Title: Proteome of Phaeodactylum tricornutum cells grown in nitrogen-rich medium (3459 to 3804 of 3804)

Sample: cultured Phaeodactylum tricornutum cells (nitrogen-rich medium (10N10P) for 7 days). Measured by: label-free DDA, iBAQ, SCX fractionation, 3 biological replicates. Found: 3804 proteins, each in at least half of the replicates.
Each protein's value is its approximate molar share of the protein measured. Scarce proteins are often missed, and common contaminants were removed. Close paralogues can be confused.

Phatr3_J15508.p1 (Predicted protein {ECO:0000313): 2.2 ppm; Phatr3_EG02084.p1 (Predicted protein {ECO:0000313): 2.2 ppm; Phatr3_J45576.p1 (Predicted protein {ECO:0000313): 2.2 ppm; Phatr3_J9903.p1 (Predicted protein {ECO:0000313): 2.2 ppm; Phatr3_J16262.p1 (Predicted protein {ECO:0000313): 2.2 ppm; Phatr3_J1769.p1 (Predicted protein {ECO:0000313): 2.2 ppm; Phatr3_EG02665.p1 (Predicted protein {ECO:0000313): 2.1 ppm; Phatr3_J45596.p1 (Predicted protein {ECO:0000313): 2.1 ppm; Phatr3_J38005.p1 (Predicted protein {ECO:0000313): 2.1 ppm.
Phatr3_J46220.p1 (Predicted protein {ECO:0000313): 2.1 ppm; Phatr3_J50642.p1 (Predicted protein {ECO:0000313): 2.1 ppm; Phatr3_J34685.p1 (Predicted protein {ECO:0000313): 2.1 ppm; Phatr3_J44757.p1 (Predicted protein {ECO:0000313): 2.1 ppm; Phatr3_J11720.p1 (Predicted protein {ECO:0000313): 2.1 ppm; Phatr3_J47097.p1 (Predicted protein {ECO:0000313): 2.1 ppm; Phatr3_EG02344.p1 (Predicted protein {ECO:0000313): 2.1 ppm; Phatr3_J800.p1 (Predicted protein {ECO:0000313): 2.1 ppm; Phatr3_EG02516.p1: 2.1 ppm.
Phatr3_J47280.p1 (Predicted protein {ECO:0000313): 2.1 ppm; Phatr3_EG01761.p1: 2.1 ppm; Phatr3_J35363.p1 (Predicted protein {ECO:0000313): 2.1 ppm; Phatr3_J51407.p1: 2.1 ppm; Phatr3_J10805.p1 (Predicted protein {ECO:0000313): 2.1 ppm; Phatr3_J7810.p1 (Predicted protein {ECO:0000313): 2 ppm; Phatr3_J1785.p1: 2 ppm; Phatr3_J24120.p1: 2 ppm; Phatr3_J1840.p1 (Predicted protein {ECO:0000313): 2 ppm.
Phatr3_J49491.p1 (Predicted protein {ECO:0000313): 2 ppm; Phatr3_J46595.p1 (Predicted protein {ECO:0000313): 2 ppm; Phatr3_J42861.p1 (Predicted protein {ECO:0000313): 2 ppm; Phatr3_J45164.p1 (Predicted protein {ECO:0000313): 2 ppm; Phatr3_J7294.p1 (Predicted protein {ECO:0000313): 2 ppm; Phatr3_J31973.p1 (Predicted protein {ECO:0000313): 2 ppm; Phatr3_J45399.p1 (Predicted protein {ECO:0000313): 2 ppm; Phatr3_J1550.p1: 2 ppm; Phatr3_J39392.p1 (Predicted protein {ECO:0000313): 2 ppm.
Phatr3_EG02291.p1 (Predicted protein {ECO:0000313): 2 ppm; Phatr3_EG02307.p1 (Predicted protein {ECO:0000313): 2 ppm; PGP_2 (Phosphoglycolate phosphatase {ECO:0000313): 2 ppm; Phatr3_J43321.p1 (Predicted protein {ECO:0000313): 2 ppm; Phatr3_J34241.p1 (Predicted protein {ECO:0000313): 2 ppm; Phatr3_draftJ1617.p1 (Predicted protein {ECO:0000313): 2 ppm; Phatr3_J42881.p1 (Predicted protein {ECO:0000313): 2 ppm; Phatr3_EG02318.p1 (Predicted protein {ECO:0000313): 2 ppm; Phatr3_EG00615.p1: 2 ppm.
Phatr3_J44258.p1 (Predicted protein {ECO:0000313): 2 ppm; Phatr3_J50295.p1 (Predicted protein {ECO:0000313): 2 ppm; Phatr3_J49054.p1 (Predicted protein {ECO:0000313): 2 ppm; Phatr3_J49836.p1 (Predicted protein {ECO:0000313): 1.9 ppm; Phatr3_EG02341.p1 (Predicted protein {ECO:0000313): 1.9 ppm; Phatr3_J43299.p1 (Predicted protein {ECO:0000313): 1.9 ppm; Phatr3_J49411.p1 (Predicted protein {ECO:0000313): 1.9 ppm; Phatr3_J50268.p1 (Predicted protein {ECO:0000313): 1.9 ppm; Phatr3_J2542.p1 (Predicted protein {ECO:0000313): 1.9 ppm.
Phatr3_J6437.p1 (Predicted protein {ECO:0000313): 1.9 ppm; Phatr3_J48723.p1 (Predicted protein {ECO:0000313): 1.9 ppm; Phatr3_J48287.p1 (Predicted protein {ECO:0000313): 1.9 ppm; Phatr3_J48173.p1 (Predicted protein {ECO:0000313): 1.9 ppm; Phatr3_J27956.p1 (Predicted protein {ECO:0000313): 1.9 ppm; Phatr3_J4563.p1 (Predicted protein {ECO:0000313): 1.9 ppm; Phatr3_J46979.p1 (Predicted protein {ECO:0000313): 1.9 ppm; Phatr3_J13578.p1: 1.9 ppm; Phatr3_J18345.p1 (Predicted protein {ECO:0000313): 1.9 ppm.
Phatr3_J34192.p1 (Predicted protein {ECO:0000313): 1.9 ppm; Phatr3_draftJ1812.p1 (Predicted protein {ECO:0000313): 1.8 ppm; Phatr3_J49367.p1 (Predicted protein {ECO:0000313): 1.8 ppm; Phatr3_J49563.p1 (Predicted protein {ECO:0000313): 1.8 ppm; Phatr3_J48652.p1 (Predicted protein {ECO:0000313): 1.8 ppm; Phatr3_J47617.p1 (Predicted protein {ECO:0000313): 1.8 ppm; Phatr3_J48308.p1 (Predicted protein {ECO:0000313): 1.8 ppm; Phatr3_J52325.p1 (Predicted protein {ECO:0000313): 1.8 ppm; Phatr3_J47011.p1 (Predicted protein {ECO:0000313): 1.8 ppm.
Phatr3_J50229.p1 (Predicted protein {ECO:0000313): 1.8 ppm; Phatr3_J7966.p1 (Predicted protein {ECO:0000313): 1.8 ppm; Phatr3_J48787.p1 (Predicted protein {ECO:0000313): 1.8 ppm; Phatr3_EG01741.p1: 1.8 ppm; Phatr3_J47526.p1 (Predicted protein {ECO:0000313): 1.8 ppm; Phatr3_J44926.p1 (Predicted protein {ECO:0000313): 1.8 ppm; Phatr3_J49312.p1 (Predicted protein {ECO:0000313): 1.8 ppm; Phatr3_J46289.p1 (Predicted protein {ECO:0000313): 1.8 ppm; ATPASE1-1B (P1B, P type ATPase {ECO:0000313): 1.8 ppm.
Phatr3_J46122.p1 (Predicted protein {ECO:0000313): 1.8 ppm; Phatr3_J9185.p1: 1.7 ppm; Phatr3_EG01772.p1: 1.7 ppm; Phatr3_EG02433.p1: 1.7 ppm; Phatr3_J20318.p1 (Predicted protein {ECO:0000313): 1.7 ppm; Phatr3_J33141.p1 (Predicted protein {ECO:0000313): 1.7 ppm; Phatr3_EG00322.p1: 1.7 ppm; Phatr3_J49223.p1 (Predicted protein {ECO:0000313): 1.7 ppm; Phatr3_J49860.p1 (Predicted protein {ECO:0000313): 1.7 ppm.
Phatr3_J47155.p1 (Predicted protein {ECO:0000313): 1.7 ppm; Phatr3_J14553.p1: 1.7 ppm; Phatr3_J50517.p1 (Predicted protein {ECO:0000313): 1.7 ppm; Phatr3_J45679.p1 (Predicted protein {ECO:0000313): 1.7 ppm; Phatr3_EG00655.p1: 1.7 ppm; Phatr3_EG01136.p1: 1.7 ppm; PT-MAD1 (Mitotic spindle assembly checkpoint protein {ECO:0): 1.7 ppm; Phatr3_J13606.p1: 1.7 ppm; Phatr3_J13192.p1 (Predicted protein {ECO:0000313): 1.6 ppm.
Phatr3_J47259.p1 (Predicted protein {ECO:0000313): 1.6 ppm; Phatr3_J47025.p1 (Alanine racemase {ECO:0000313): 1.6 ppm; Phatr3_J50559.p1 (Predicted protein {ECO:0000313): 1.6 ppm; Phatr3_J14177.p1 (Predicted protein {ECO:0000313): 1.6 ppm; Phatr3_J50257.p1 (Predicted protein {ECO:0000313): 1.6 ppm; Phatr3_J47058.p1 (Predicted protein {ECO:0000313): 1.6 ppm; Phatr3_J47434.p1 (Predicted protein {ECO:0000313): 1.6 ppm; Phatr3_J46086.p1 (Predicted protein {ECO:0000313): 1.6 ppm; Phatr3_J26948.p1 (Predicted protein {ECO:0000313): 1.6 ppm.
Phatr3_J44037.p1 (Predicted protein {ECO:0000313): 1.6 ppm; Phatr3_J12095.p1: 1.6 ppm; Phatr3_J46303.p1 (Predicted protein {ECO:0000313): 1.6 ppm; Phatr3_J48390.p1 (Predicted protein {ECO:0000313): 1.6 ppm; Phatr3_J54072.p1: 1.6 ppm; Phatr3_J27639.p1 (Predicted protein {ECO:0000313): 1.6 ppm; Phatr3_J39274.p1 (Predicted protein {ECO:0000313): 1.6 ppm; Phatr3_J15121.p1 (Predicted protein {ECO:0000313): 1.5 ppm; Phatr3_J49028.p1 (Predicted protein {ECO:0000313): 1.5 ppm.
Phatr3_J46475.p1 (Predicted protein {ECO:0000313): 1.5 ppm; Phatr3_EG02521.p1: 1.5 ppm; Phatr3_J47829.p1 (Predicted protein {ECO:0000313): 1.5 ppm; Phatr3_J47880.p1 (Predicted protein {ECO:0000313): 1.5 ppm; Phatr3_J46199.p1 (Predicted protein {ECO:0000313): 1.5 ppm; Phatr3_J43771.p1 (Predicted protein {ECO:0000313): 1.5 ppm; Phatr3_draftJ278.p1 (Predicted protein {ECO:0000313): 1.5 ppm; Phatr3_J13664.p1 (tRNA-dihydrouridine(47) synthase): 1.5 ppm; Phatr3_J23224.p1 (Predicted protein {ECO:0000313): 1.5 ppm.
Phatr3_J45404.p1 (Predicted protein {ECO:0000313): 1.5 ppm; Phatr3_J49856.p1 (Predicted protein {ECO:0000313): 1.5 ppm; Phatr3_J11403.p1 (Predicted protein {ECO:0000313): 1.4 ppm; Phatr3_EG02350.p1 (Predicted protein {ECO:0000313): 1.4 ppm; Phatr3_J16363.p1 (Predicted protein {ECO:0000313): 1.4 ppm; Phatr3_J43104.p1 (Predicted protein {ECO:0000313): 1.4 ppm; Phatr3_J47765.p1 (Predicted protein {ECO:0000313): 1.4 ppm; Phatr3_J43596.p1 (Predicted protein {ECO:0000313): 1.4 ppm; Phatr3_J37093.p1 (Predicted protein {ECO:0000313): 1.4 ppm.
Phatr3_J47192.p1 (Predicted protein {ECO:0000313): 1.4 ppm; Phatr3_J46684.p1 (Predicted protein {ECO:0000313): 1.4 ppm; Phatr3_J45899.p1 (Predicted protein {ECO:0000313): 1.4 ppm; Phatr3_J46565.p1 (Predicted protein {ECO:0000313): 1.4 ppm; Phatr3_J40573.p1 (Predicted protein {ECO:0000313): 1.4 ppm; Phatr3_J43267.p1 (Predicted protein {ECO:0000313): 1.4 ppm; Phatr3_J15329.p1 (Predicted protein {ECO:0000313): 1.4 ppm; Phatr3_draftJ436.p1 (Predicted protein {ECO:0000313): 1.4 ppm; Phatr3_J45073.p1 (Predicted protein {ECO:0000313): 1.4 ppm.
Phatr3_J44468.p1 (Predicted protein {ECO:0000313): 1.4 ppm; Phatr3_J42942.p1 (Predicted protein {ECO:0000313): 1.4 ppm; Phatr3_EG02252.p1 (Predicted protein {ECO:0000313): 1.4 ppm; Phatr3_J50430.p1 (Predicted protein {ECO:0000313): 1.3 ppm; Phatr3_J49409.p1 (Predicted protein {ECO:0000313): 1.3 ppm; Phatr3_J45776.p1 (Predicted protein {ECO:0000313): 1.3 ppm; Phatr3_J42660.p1 (Predicted protein {ECO:0000313): 1.3 ppm; Phatr3_J44279.p1 (Predicted protein {ECO:0000313): 1.3 ppm; Phatr3_J10722.p1 (Predicted protein {ECO:0000313): 1.3 ppm.
Phatr3_J50168.p1 (Predicted protein {ECO:0000313): 1.3 ppm; Phatr3_J39186.p1 (Predicted protein {ECO:0000313): 1.3 ppm; Phatr3_J21744.p1 (Predicted protein {ECO:0000313): 1.3 ppm; Phatr3_EG02370.p1 (Predicted protein {ECO:0000313): 1.3 ppm; Phatr3_J12043.p1 (Predicted protein {ECO:0000313): 1.3 ppm; Phatr3_J47390.p1 (Predicted protein {ECO:0000313): 1.3 ppm; Phatr3_J46952.p1 (Predicted protein {ECO:0000313): 1.3 ppm; Phatr3_J47903.p1 (Predicted protein {ECO:0000313): 1.3 ppm; Phatr3_J44879.p1 (Predicted protein {ECO:0000313): 1.3 ppm.
Phatr3_J44072.p1 (Predicted protein {ECO:0000313): 1.3 ppm; Phatr3_J47861.p1 (Predicted protein {ECO:0000313): 1.3 ppm; Phatr3_EG01895.p1: 1.3 ppm; Phatr3_J49026.p1 (Predicted protein {ECO:0000313): 1.3 ppm; Phatr3_EG02120.p1 (Predicted protein {ECO:0000313): 1.3 ppm; Phatr3_J45629.p1 (Predicted protein {ECO:0000313): 1.3 ppm; Phatr3_EG00333.p1: 1.3 ppm; Phatr3_EG02228.p1 (Predicted protein {ECO:0000313): 1.3 ppm; PK4A (Pyruvate kinase {ECO:0000256): 1.3 ppm.
ccs1 (Cytochrome c biogenesis protein Ccs1): 1.2 ppm; Phatr3_J43219.p1 (Predicted protein {ECO:0000313): 1.2 ppm; Phatr3_J45703.p1: 1.2 ppm; Phatr3_J13205.p1 (Predicted protein {ECO:0000313): 1.2 ppm; Phatr3_J48955.p1 (Predicted protein {ECO:0000313): 1.2 ppm; Phatr3_J16827.p1 (Predicted protein {ECO:0000313): 1.2 ppm; Phatr3_J45400.p1 (Predicted protein {ECO:0000313): 1.2 ppm; Phatr3_J49837.p1 (Predicted protein {ECO:0000313): 1.2 ppm; Phatr3_J40606.p1 (Predicted protein {ECO:0000313): 1.2 ppm.
Phatr3_J43887.p1 (Predicted protein {ECO:0000313): 1.2 ppm; Phatr3_J47697.p1 (Predicted protein {ECO:0000313): 1.2 ppm; Phatr3_draftJ1654.p1 (Two-pore calcium channel {ECO:0000313): 1.2 ppm; Phatr3_J18826.p1: 1.2 ppm; Phatr3_J47703.p1 (Predicted protein {ECO:0000313): 1.2 ppm; Phatr3_EG01550.p1: 1.2 ppm; Phatr3_EG00424.p1: 1.2 ppm; Phatr3_J44101.p1 (Predicted protein {ECO:0000313): 1.2 ppm; Phatr3_J46688.p1 (Predicted protein {ECO:0000313): 1.2 ppm.
Phatr3_J44502.p1 (Predicted protein {ECO:0000313): 1.2 ppm; Phatr3_J3621.p1: 1.2 ppm; E2F1 (Predicted protein {ECO:0000313): 1.1 ppm; Phatr3_J47607.p1 (Predicted protein {ECO:0000313): 1.1 ppm; Phatr3_J41470.p1 (Predicted protein {ECO:0000313): 1.1 ppm; Phatr3_draftJ1500.p1 (Predicted protein {ECO:0000313): 1.1 ppm; Phatr3_J47968.p1 (Predicted protein {ECO:0000313): 1.1 ppm; Phatr3_J45659.p1 (Predicted protein {ECO:0000313): 1.1 ppm; Phatr3_J42577.p1 (Predicted protein {ECO:0000313): 1.1 ppm.
PTBZIP8 (Predicted protein {ECO:0000313): 1.1 ppm; Phatr3_J31465.p1 (Predicted protein {ECO:0000313): 1.1 ppm; Phatr3_J44208.p1 (Predicted protein {ECO:0000313): 1.1 ppm; Phatr3_EG02251.p1 (Predicted protein {ECO:0000313): 1.1 ppm; HPNG1 (Predicted protein {ECO:0000313): 1.1 ppm; Phatr3_EG02658.p1: 1.1 ppm; Phatr3_EG01442.p1: 1.1 ppm; Phatr3_J43499.p1 (Predicted protein {ECO:0000313): 1.1 ppm; Phatr3_EG00033.p1: 1.1 ppm.
Phatr3_J43309.p1 (Predicted protein {ECO:0000313): 1 ppm; Phatr3_J47896.p1 (Predicted protein {ECO:0000313): 1 ppm; Phatr3_J49767.p1 (Predicted protein {ECO:0000313): 1 ppm; Phatr3_J50148.p1 (Predicted protein {ECO:0000313): 1 ppm; Phatr3_EG00902.p1: 1 ppm; Phatr3_J43639.p1 (Predicted protein {ECO:0000313): 1 ppm; Phatr3_J11131.p1 (Predicted protein {ECO:0000313): 1 ppm; Phatr3_J52108.p1: 1 ppm; Phatr3_J44384.p1 (Predicted protein {ECO:0000313): 1 ppm.
Phatr3_J17228.p1 (Predicted protein {ECO:0000313): 1 ppm; Phatr3_EG02345.p1 (Predicted protein {ECO:0000313): 1 ppm; Phatr3_J5857.p1 (Predicted protein {ECO:0000313): 1 ppm; Phatr3_J46993.p1 (Predicted protein {ECO:0000313): 1 ppm; Phatr3_J54257.p1 (Predicted protein {ECO:0000313): 1 ppm; Phatr3_J44098.p1 (Predicted protein {ECO:0000313): 0.97 ppm; Phatr3_J41349.p1 (Predicted protein {ECO:0000313): 0.96 ppm; Phatr3_J18258.p1 (Predicted protein {ECO:0000313): 0.96 ppm; Phatr3_J55073.p1 (Predicted protein {ECO:0000313): 0.96 ppm.
Phatr3_EG01476.p1: 0.96 ppm; Phatr3_J47504.p1 (Predicted protein {ECO:0000313): 0.95 ppm; Phatr3_J47886.p1 (Predicted protein {ECO:0000313): 0.95 ppm; Phatr3_J5286.p1 (Predicted protein {ECO:0000313): 0.94 ppm; HELICASE_4 (Predicted protein {ECO:0000313): 0.94 ppm; LUT1-2 (Lutein deficient 1-like protein {ECO:0000313): 0.94 ppm; Phatr3_EG00876.p1: 0.93 ppm; Phatr3_J41064.p1 (Predicted protein {ECO:0000313): 0.9 ppm; Phatr3_J54805.p1: 0.9 ppm.
Phatr3_J44878.p1 (Predicted protein {ECO:0000313): 0.9 ppm; Phatr3_J44551.p1 (Predicted protein {ECO:0000313): 0.89 ppm; Phatr3_EG01586.p1: 0.88 ppm; Phatr3_J47056.p1 (Predicted protein {ECO:0000313): 0.88 ppm; Phatr3_J26775.p1 (Predicted protein {ECO:0000313): 0.88 ppm; Phatr3_EG02532.p1 (Predicted protein {ECO:0000313): 0.87 ppm; Phatr3_J52248.p1 (Alpha mannosidase {ECO:0000313): 0.86 ppm; Phatr3_J50372.p1: 0.85 ppm; Phatr3_J14096.p1 (Predicted protein {ECO:0000313): 0.84 ppm.
Phatr3_J43364.p1 (Predicted protein {ECO:0000313): 0.84 ppm; Phatr3_J46109.p1 (Predicted protein {ECO:0000313): 0.83 ppm; Phatr3_J12267.p1 (Uracil-DNA glycosylase {ECO:0000256): 0.83 ppm; Phatr3_J46453.p1 (Predicted protein {ECO:0000313): 0.83 ppm; Phatr3_EG00775.p1 (Gag-pol polyprotein {ECO:0000313): 0.83 ppm; Phatr3_J30365.p1: 0.83 ppm; Phatr3_J48519.p1 (Predicted protein {ECO:0000313): 0.82 ppm; Phatr3_J44121.p1 (Predicted protein {ECO:0000313): 0.82 ppm; Phatr3_J45211.p1 (Predicted protein {ECO:0000313): 0.81 ppm.
Phatr3_J9634.p1 (Predicted protein {ECO:0000313): 0.81 ppm; Phatr3_EG00549.p1: 0.81 ppm; Phatr3_J48221.p1 (Predicted protein {ECO:0000313): 0.8 ppm; Phatr3_J41063.p1 (Predicted protein {ECO:0000313): 0.79 ppm; Phatr3_J29561.p1 (Serine/threonine-protein phosphatase {ECO:0000256): 0.79 ppm; Phatr3_J43968.p1 (Predicted protein {ECO:0000313): 0.78 ppm; Phatr3_EG00097.p1: 0.78 ppm; Phatr3_J11021.p1 (Predicted protein {ECO:0000313): 0.76 ppm; Phatr3_EG02201.p1 (Predicted protein {ECO:0000313): 0.76 ppm.
Phatr3_J35951.p1 (Predicted protein {ECO:0000313): 0.75 ppm; Phatr3_J15937.p1 (Predicted protein {ECO:0000313): 0.75 ppm; Phatr3_EG02211.p1 (Predicted protein {ECO:0000313): 0.75 ppm; Phatr3_J42896.p1 (Predicted protein {ECO:0000313): 0.74 ppm; Phatr3_J10532.p1 (Predicted protein {ECO:0000313): 0.74 ppm; Phatr3_J4994.p1 (Predicted protein {ECO:0000313): 0.74 ppm; Phatr3_J5702.p1 (Predicted protein {ECO:0000313): 0.73 ppm; Phatr3_J36093.p1 (Predicted protein {ECO:0000313): 0.72 ppm; Phatr3_J20872.p1: 0.71 ppm.
Phatr3_J38361.p1 (Predicted protein {ECO:0000313): 0.71 ppm; Phatr3_EG02243.p1 (Predicted protein {ECO:0000313): 0.71 ppm; Phatr3_J46476.p1: 0.7 ppm; Phatr3_J48413.p1 (Predicted protein {ECO:0000313): 0.7 ppm; Phatr3_J13233.p1 (Predicted protein {ECO:0000313): 0.69 ppm; Phatr3_J43978.p1 (Predicted protein {ECO:0000313): 0.69 ppm; Phatr3_J35903.p1 (Predicted protein {ECO:0000313): 0.69 ppm; Phatr3_J13093.p1: 0.69 ppm; Phatr3_J41170.p1 (Predicted protein {ECO:0000313): 0.68 ppm.
APC2 (Predicted protein {ECO:0000313): 0.68 ppm; Phatr3_J50465.p1 (Predicted protein {ECO:0000313): 0.67 ppm; Phatr3_J47231.p1 (Predicted protein {ECO:0000313): 0.66 ppm; Phatr3_draftJ955.p1: 0.65 ppm; Phatr3_J43649.p1 (Predicted protein {ECO:0000313): 0.65 ppm; Phatr3_J16210.p1 (Predicted protein {ECO:0000313): 0.65 ppm; Phatr3_J46891.p1 (Predicted protein {ECO:0000313): 0.65 ppm; Phatr3_J48952.p1 (Predicted protein {ECO:0000313): 0.64 ppm; Phatr3_EG00494.p1: 0.62 ppm.
Phatr3_J10782.p1 (Predicted protein {ECO:0000313): 0.58 ppm; Phatr3_EG02574.p1 (Predicted protein {ECO:0000313): 0.58 ppm; Phatr3_J47072.p1: 0.58 ppm; Phatr3_J47120.p1 (Predicted protein {ECO:0000313): 0.57 ppm; Phatr3_EG01318.p1: 0.56 ppm; Phatr3_EG02407.p1 (Predicted protein {ECO:0000313): 0.55 ppm; Phatr3_EG01841.p1: 0.54 ppm; Phatr3_J1103.p1 (Predicted protein {ECO:0000313): 0.54 ppm; Phatr3_J49707.p1 (Predicted protein {ECO:0000313): 0.53 ppm.
Phatr3_J45524.p1 (Predicted protein {ECO:0000313): 0.52 ppm; Phatr3_J32656.p1 (Predicted protein {ECO:0000313): 0.51 ppm; Phatr3_J11144.p1 (Predicted protein {ECO:0000313): 0.51 ppm; Phatr3_J9211.p1 (Predicted protein {ECO:0000313): 0.51 ppm; Phatr3_J43132.p1 (Predicted protein {ECO:0000313): 0.5 ppm; Phatr3_J48542.p1 (Predicted protein {ECO:0000313): 0.5 ppm; Phatr3_J43159.p1: 0.5 ppm; Phatr3_J46850.p1 (Predicted protein {ECO:0000313): 0.49 ppm; FABFB (3-oxoacyl-): 0.49 ppm.
Phatr3_J43416.p1 (Predicted protein {ECO:0000313): 0.48 ppm; Phatr3_J49228.p1 (Predicted protein {ECO:0000313): 0.48 ppm; Phatr3_J49443.p1 (Predicted protein {ECO:0000313): 0.47 ppm; Phatr3_J15929.p1: 0.46 ppm; Phatr3_J42100.p1: 0.46 ppm; Phatr3_J16807.p1 (Predicted protein {ECO:0000313): 0.46 ppm; Phatr3_J16067.p1 (Predicted protein {ECO:0000313): 0.45 ppm; Phatr3_J50492.p1 (Predicted protein {ECO:0000313): 0.44 ppm; Phatr3_J43089.p1: 0.44 ppm.
Phatr3_J43029.p1 (Predicted protein {ECO:0000313): 0.43 ppm; Phatr3_J46613.p1 (Predicted protein {ECO:0000313): 0.43 ppm; Phatr3_J43680.p1 (Predicted protein {ECO:0000313): 0.43 ppm; Phatr3_J47370.p1 (Predicted protein {ECO:0000313): 0.42 ppm; Phatr3_J14998.p1: 0.39 ppm; Phatr3_J50416.p1 (Predicted protein {ECO:0000313): 0.39 ppm; Phatr3_J50254.p1 (Predicted protein {ECO:0000313): 0.39 ppm; Phatr3_draftJ1637.p1 (Predicted protein {ECO:0000313): 0.38 ppm; Phatr3_EG01467.p1: 0.35 ppm.
Phatr3_EG02034.p1: 0.34 ppm; Phatr3_J43819.p1 (Predicted protein {ECO:0000313): 0.33 ppm; Phatr3_J48348.p1 (Predicted protein {ECO:0000313): 0.32 ppm; Phatr3_J45473.p1 (Predicted protein {ECO:0000313): 0.32 ppm; Phatr3_EG02220.p1 (Predicted protein {ECO:0000313): 0.28 ppm; Phatr3_J46545.p1: 0.28 ppm; Phatr3_J44183.p1 (Predicted protein {ECO:0000313): 0.28 ppm; HELICASE_7 (Predicted protein {ECO:0000313): 0.27 ppm; Phatr3_J35741.p1: 0.27 ppm.
Phatr3_J43103.p1 (Predicted protein {ECO:0000313): 0.27 ppm; Phatr3_J46823.p1 (Predicted protein {ECO:0000313): 0.27 ppm; Phatr3_EG02669.p1 (Predicted protein {ECO:0000313): 0.27 ppm; Phatr3_EG02488.p1 (Predicted protein {ECO:0000313): 0.27 ppm; Phatr3_J45338.p1 (Predicted protein {ECO:0000313): 0.26 ppm; Phatr3_J42892.p1 (Predicted protein {ECO:0000313): 0.25 ppm; Phatr3_J43904.p1 (Phytoene desaturase. zeta-carotene desaturase. bacterial-like protein {EC): 0.25 ppm; Phatr3_EG02505.p1: 0.24 ppm; Phatr3_EG02256.p1 (Predicted protein {ECO:0000313): 0.24 ppm.
Phatr3_J40325.p1 (Predicted protein {ECO:0000313): 0.21 ppm; Phatr3_J40101.p1 (Predicted protein {ECO:0000313): 0.2 ppm; Phatr3_J9321.p1 (Predicted protein {ECO:0000313): 0.19 ppm; Phatr3_EG02497.p1 (Predicted protein {ECO:0000313): 0.13 ppm.